Homo sapiens LANCL2 (LanC-like protein 2) [Q9NS86] (entries 1 to 218 of 655)

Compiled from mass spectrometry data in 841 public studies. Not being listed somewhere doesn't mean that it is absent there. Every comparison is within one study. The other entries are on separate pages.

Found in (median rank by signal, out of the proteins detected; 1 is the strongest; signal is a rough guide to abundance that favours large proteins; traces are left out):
MDA-MB-468 cells; no. 170 of 5600 (5 studies, 31 to 1500)
perirhinal cortex; no. 330 of 4900 (1 study)
entorhinal cortex; no. 360 of 4800 (1 study)
CA1 region of hippocampus; no. 400 of 5300 (1 study)
HCC827 cells; no. 430 of 4500 (2 studies, 360 to 500)
A431/CCKBR cells; no. 390 of 3500 (1 study)
A431 cells; no. 600 of 6200 (4 studies, 170 to 1800)
hippocampal graft (Homo sapiens with Mus musculus); no. 680 of 7600 (1 study)
premotor cortex; no. 580 of 3700 (1 study)
substantia nigra; no. 800 of 4800 (3 studies, 780 to 1100)
temporal lobe; no. 730 of 3800 (1 study)
dentate gyrus; no. 830 of 4900 (1 study)
BT-20 cells; no. 960 of 6000 (2 studies, 920 to 1000)
DAOY cells; no. 980 of 5900 (2 studies, 940 to 1000)
frontal cortex; no. 790 of 3700 (5 studies, 490 to 1100)
temporal cortex; no. 920 of 4800 (2 studies, 730 to 1100)
middle temporal gyrus; no. 770 of 3200 (1 study)
PNT1A cells; no. 1000 of 5300 (1 study)
amygdala; no. 580 of 1700 (1 study)
hippocampus; no. 900 of 4100 (4 studies, 450 to 1600)
brain; no. 970 of 4700 (5 studies, 380 to 1100)
olfactory bulb; no. 780 of 3000 (2 studies, 720 to 850)
COR-L24 cells; no. 1400 of 8500 (1 study)
SCaBER cells; no. 1200 of 5400 (1 study)
mammary xenograft tumor (Homo sapiens with Mus musculus); no. 1400 of 8100 (1 study)
cerebral cortex; no. 1200 of 5500 (5 studies, 800 to 1300)
sensorimotor cortex; no. 920 of 3200 (1 study)
red blood cells; no. 490 of 880 (2 studies, 420 to 550)
brainstem; no. 1000 of 4000 (1 study)
iPSC-derived neurons; no. 1400 of 6800 (6 studies, 800 to 2400)
lymphoma cell lines; no. 1600 of 9100 (1 study)
NCI-H292 cells; no. 1300 of 6000 (1 study)
BT-474 cells; no. 1400 of 6100 (3 studies, 1100 to 1600)
NB1 cells; no. 1600 of 8300 (2 studies, 1500 to 1800)
telencephalic organoids; no. 1400 of 5900 (1 study)
meninges; no. 900 of 2400 (1 study)
mesangial cells; no. 1500 of 6800 (1 study)
SCC13 cells; no. 1200 of 4400 (1 study)
cerebellum; no. 1100 of 3700 (5 studies, 740 to 1600)
white matter; no. 870 of 2000 (6 studies, 610 to 1800)
blood; no. 1100 of 3400 (1 study)
medulloblastoma; no. 1700 of 7700 (2 studies, 1400 to 2100)
LPS141 cells; no. 1600 of 6600 (1 study)
anterior lens capsule; no. 1500 of 5500 (1 study)
neurons; no. 1500 of 5800 (1 study)
differentiated neurons; no. 1200 of 3200 (1 study)
GAMG cells; no. 1700 of 7000 (2 studies, 1300 to 2200)
differentiated neural progenitor cells; no. 1600 of 5900 (1 study)
induced neurons; no. 1800 of 6700 (4 studies, 1600 to 3400)
MUTZ-3 cells; no. 1400 of 4200 (1 study)
SCC61 cells; no. 1200 of 3300 (1 study)
occipital cortex; no. 1300 of 3800 (1 study)
high-grade glioma; no. 1300 of 3500 (2 studies, 580 to 2000)
parietal cortex; no. 1300 of 3700 (1 study)
infected red blood cells (Plasmodium falciparum with Homo sapiens); no. 970 of 1900 (1 study)
EBC-1 cells; no. 1900 of 7100 (1 study)
motor cortex; no. 1200 of 3000 (1 study)
dorsolateral prefrontal cortex; no. 1200 of 2800 (1 study)
SW620 cells; no. 1800 of 6700 (4 studies, 1600 to 2700)
glioma stem cells; no. 2100 of 8500 (2 studies, 1900 to 2300)
iPSC-derived neural cells; no. 2100 of 8300 (1 study)
Purkinje cells; no. 1300 of 3400 (1 study)
WaGa cells (Homo sapiens with Merkel cell polyomavirus); no. 1500 of 4200 (1 study)
medulloblastoma tumor; no. 2100 of 8300 (1 study)
iPSC-derived cortical neurons; no. 1700 of 5500 (2 studies, 580 to 2800)
lung microvascular endothelial cells; no. 1600 of 4600 (1 study)
NCI-H1975 cells; no. 2100 of 7900 (1 study)
kidney organoids; no. 1500 of 4200 (1 study)
adrenal medulla; no. 1100 of 2400 (1 study)
imBMEP-A cells; no. 1400 of 3500 (1 study)
double-positive cells; no. 1800 of 5800 (1 study)
chronic lymphocytic leukemia cells; no. 1500 of 3800 (3 studies, 1400 to 2100)
SK-MEL-2 cells; no. 1900 of 6600 (1 study)
IMR-90 cells; no. 2000 of 7500 (1 study)
iPSC-derived dopaminergic neurons; no. 2200 of 8800 (1 study)
TT cells; no. 2100 of 8100 (1 study)
LS174T cells; no. 1800 of 6000 (1 study)
iPSC-derived midbrain dopaminergic neurons; no. 2000 of 6800 (2 studies)
LGG275 astrocytoma cells; no. 1700 of 5300 (1 study)
pancreatic stroma; no. 1700 of 5300 (1 study)
triple-negative breast cancer cells; no. 1200 of 2300 (1 study)
cerebral organoids; no. 2000 of 6500 (6 studies, 1500 to 2800)
sperm; no. 1500 of 4000 (7 studies, 1200 to 2000)
synovial membrane; no. 2000 of 7000 (1 study)
OCI-Ly1 cells; no. 2200 of 7900 (1 study)
RC-K8 cells; no. 2200 of 7800 (1 study)
SNU-C5 cells (Homo sapiens with Escherichia coli); no. 2400 of 9100 (1 study)
SW480 cells; no. 2100 of 7400 (6 studies, 1400 to 3100)
prefrontal cortex; no. 1000 of 1600 (3 studies, 570 to 1200)
U2OS cells; no. 1800 of 5400 (17 studies, middle half 1400 to 2500)
SQ20B cells; no. 1400 of 3200 (1 study)
cortical organoids; no. 1800 of 4900 (4 studies, 1000 to 2300)
DKFZ-BT40 cells; no. 1900 of 5600 (1 study)
LN-18 cells; no. 1200 of 2300 (1 study)
BLM cells; no. 2300 of 7700 (1 study)
prostate cancer organoids; no. 2200 of 7100 (1 study)
WM239A cells; no. 2200 of 7200 (1 study)
Panc-1 cells; no. 2000 of 6200 (6 studies, 930 to 3200)
melanoma; no. 2200 of 7400 (2 studies, 2200 to 2300)
SNU-C5 cells; no. 2300 of 8000 (1 study)
nasal mucosa; no. 1700 of 4000 (1 study)
NCI-H1650 cells; no. 1500 of 3300 (1 study)
kidney tubulointerstitium; no. 2200 of 6800 (1 study)
iPS cells; no. 2300 of 7100 (2 studies, 1700 to 2800)
NCI-H1568 cells; no. 2300 of 7200 (1 study)
iPSC-derived neuronal cells; no. 2400 of 7600 (1 study)
testis; no. 2000 of 5700 (1 study)
SK-MEL-239 cells; no. 1900 of 4700 (1 study)
cultured breast cell line; no. 2300 of 6900 (1 study)
frontal lobe; no. 1500 of 3000 (1 study)
Merkel cell carcinoma xenograft tumor (Homo sapiens with Mus musculus); no. 2800 of 11000 (1 study)
HaCaT cells; no. 2500 of 8400 (3 studies, 2500 to 3100)
LN-229 cells; no. 1500 of 2900 (1 study)
skeletal muscle; no. 1500 of 2700 (7 studies, 970 to 2800)
placental villi (Homo sapiens with Zika virus); no. 1600 of 3200 (1 study)
HFFF-TERT fibroblasts; no. 2300 of 6900 (2 studies, 1500 to 3100)
KYSE-270 cells; no. 2500 of 8300 (1 study)
PANC-1 and stellate cell co-culture; no. 1300 of 2000 (1 study)
A2780 cells; no. 2400 of 7300 (3 studies, 2300 to 3400)
HEK293A cells; no. 1900 of 4400 (1 study)
lentoid bodies; no. 2600 of 8700 (1 study)
brain organoids (Homo sapiens with Oropouche virus); no. 2000 of 5200 (1 study)
leukemic stem/progenitor cells; no. 2500 of 7800 (1 study)
MKL-1 cells (Homo sapiens with Merkel cell polyomavirus); no. 1800 of 3900 (1 study)
ERα-CALUX cells; no. 1900 of 4700 (1 study)
mobilized peripheral blood CD34+ cells; no. 2600 of 8300 (1 study)
OECM-1 cells; no. 2300 of 6700 (1 study)
iris; no. 1500 of 2800 (1 study)
choroid plexus organoids; no. 2300 of 6300 (1 study)
pluripotent stem cell-derived neurons; no. 1800 of 4100 (1 study)
platelets; no. 1700 of 3800 (2 studies, 1200 to 2300)
JeKo-1 cells; no. 2100 of 5500 (1 study)
placental villi; no. 1600 of 3200 (1 study)
glioblastoma cells; no. 2300 of 6400 (5 studies, 84 to 2500)
TEX cells; no. 2400 of 6800 (1 study)
GSC456 glioblastoma stem cells; no. 2400 of 7000 (1 study)
liver metastasis; no. 2400 of 7000 (1 study)
LS180 cells; no. 3000 of 11000 (1 study)
hepatocyte spheroids; no. 1700 of 3400 (2 studies)
skeletal muscle myotubes; no. 1700 of 3300 (1 study)
HFFF-TERT fibroblasts (Homo sapiens with Vaccinia virus); no. 2400 of 6900 (2 studies, 1600 to 3300)
U251 cells; no. 2200 of 5400 (3 studies, 1800 to 3100)
hepatic stellate cells; no. 2300 of 6400 (1 study)
MOLM-13 cells; no. 2600 of 7600 (2 studies, 2200 to 2900)
coronary artery smooth muscle cells; no. 1800 of 3800 (1 study)
Ewing sarcoma xenograft tumors (Homo sapiens with Mus musculus); no. 2200 of 5600 (1 study)
tear fluid; no. 1600 of 2900 (2 studies, 1500 to 1700)
MRC-5 cells (Homo sapiens with Simian adenovirus Y25 with Severe acute respiratory syndrome coronavirus 2); no. 2300 of 5900 (1 study)
HFF-1 cells; no. 2500 of 7200 (2 studies, 2100 to 2900)
tumor-associated macrophages; no. 2000 of 4700 (2 studies, 440 to 3600)
pancreatic stellate cells; no. 2000 of 4200 (1 study)
patient-derived tumoroids; no. 2400 of 6600 (1 study)
KM12L4a cells; no. 2300 of 5600 (1 study)
exocrine pancreas; no. 2300 of 5800 (2 studies, 1700 to 2900)
NCI-H929 cells; no. 2800 of 8500 (1 study)
low-grade serous ovarian cancer cells; no. 1800 of 3400 (1 study)
LS1034 cells; no. 2700 of 7900 (1 study)
MCF10A cells; no. 2600 of 7400 (3 studies, 780 to 3400)
AC16 cells; no. 2400 of 6500 (2 studies, 2400 to 2500)
THP-1 cells (Homo sapiens with Semliki Forest virus); no. 2100 of 4900 (1 study)
A375 cells; no. 2400 of 6000 (12 studies, middle half 2200 to 2800)
skin; no. 2100 of 4700 (5 studies, 1700 to 3500)
cultured cancer cells; no. 2800 of 8300 (1 study)
liver spheroids; no. 2400 of 5900 (1 study)
jejunal mucosa; no. 2500 of 6400 (1 study)
Ewing sarcoma cells; no. 2700 of 7300 (1 study)
blood platelets; no. 1900 of 3700 (2 studies, 1500 to 2300)
MEL202 R625G-DEG cells; no. 2800 of 7900 (1 study)
NLF cells; no. 1900 of 3600 (1 study)
SW480 and SW620 cells; no. 1900 of 3700 (1 study)
pheochromocytoma cells; no. 1900 of 3600 (1 study)
MRC-5 cells; no. 2400 of 5900 (1 study)
skin fibroblasts; no. 2100 of 4500 (5 studies, 1700 to 2700)
HL-60 cells; no. 2400 of 5700 (3 studies, 1700 to 3200)
BT40 cells; no. 2100 of 4600 (1 study)
retinal pigment epithelium; no. 2700 of 7100 (1 study)
paraganglioma; no. 1900 of 3500 (1 study)
SU.86.86 cells; no. 2800 of 7900 (1 study)
NALM-6 cells; no. 2900 of 8100 (1 study)
skin mast cells; no. 1700 of 2900 (1 study)
iPSC-derived cardiomyocytes; no. 2500 of 6400 (4 studies, 1800 to 3200)
DKFZ-BT66 cells; no. 2400 of 5700 (1 study)
organotypic epidermis; no. 2600 of 6700 (1 study)
CaOV3 cells; no. 2300 of 5000 (1 study)
HFFF-TERT fibroblasts (Homo sapiens with human cytomegalovirus); no. 2400 of 5800 (1 study)
interventricular septum; no. 2400 of 5400 (1 study)
adipose tissue mast cells; no. 1700 of 3000 (1 study)
A549 cells (Homo sapiens with Influenza B virus); no. 2300 of 5300 (1 study)
teratoma; no. 1900 of 3400 (1 study)
thoracic aorta; no. 2600 of 6800 (1 study)
blood neutrophils; no. 2000 of 3900 (2 studies, 1100 to 3000)
H1792 cells; no. 1700 of 2900 (1 study)
cervical squamous cell carcinoma cells; no. 2600 of 6300 (1 study)
pelvis bone marrow; no. 2400 of 5500 (1 study)
H1299 cells; no. 2800 of 7300 (3 studies, 2400 to 3100)
Flp-In 293 cells; no. 2900 of 7700 (1 study)
MCF-7 cells; no. 2700 of 6500 (16 studies, middle half 2300 to 3200)
UM-UC-3 cells; no. 2400 of 5200 (1 study)
fibroblasts (Homo sapiens with Murine respirovirus); no. 2800 of 7300 (1 study)
trigeminal ganglion; no. 1600 of 2300 (1 study)
hematopoietic stem cells; no. 1900 of 3500 (1 study)
SK-MEL-147 cells; no. 3000 of 8000 (1 study)
NCI-H2030 cells; no. 2500 of 5600 (2 studies, 2300 to 2700)
cardiac fibroblasts; no. 2100 of 3900 (1 study)
jejunal enterocytes; no. 2600 of 6200 (1 study)
ovarian tumor; no. 2800 of 7300 (3 studies, 2600 to 3200)
RKO cells; no. 2800 of 7000 (3 studies, 2000 to 3600)
A673 cells; no. 2600 of 5900 (2 studies, 2500 to 2700)
mammary epithelial and breast cancer cell lines; no. 2200 of 4300 (1 study)
bone marrow stromal stem cells; no. 2000 of 3700 (1 study)
femoral artery; no. 2000 of 3600 (1 study)
AsPC-1 cells; no. 2500 of 5300 (2 studies, 2400 to 2500)
BxPC-3 cells; no. 2000 of 3400 (2 studies)
NCI-H660 cells; no. 3300 of 9500 (1 study)
lung; no. 2800 of 6700 (4 studies, 1800 to 3800)
NT2-D1 cells; no. 2300 of 4800 (1 study)
OE33 cells; no. 2500 of 5500 (1 study)
SiHa cells (Homo sapiens with Human papillomavirus type 16); no. 2100 of 3900 (1 study)